# 1,5-Anhydrosorbitol

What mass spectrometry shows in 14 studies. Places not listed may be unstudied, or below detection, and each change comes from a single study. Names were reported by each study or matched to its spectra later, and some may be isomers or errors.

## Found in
- blood plasma (Homo sapiens); 3 studies
- blood serum (Mus musculus); 3 studies
- urine (Homo sapiens); 2 studies
- blood serum (Homo sapiens); 2 studies
- fruit (Eriobotrya japonica); 1 study
- rectal tumor (Homo sapiens); 1 study
- heart ventricle (Mus musculus); 1 study
- skeletal muscle (Mus musculus); 1 study
- subcutaneous adipose tissue (Mus musculus); 1 study
- colon (Mus musculus); 1 study
- fruit (Prunus armeniaca); 1 study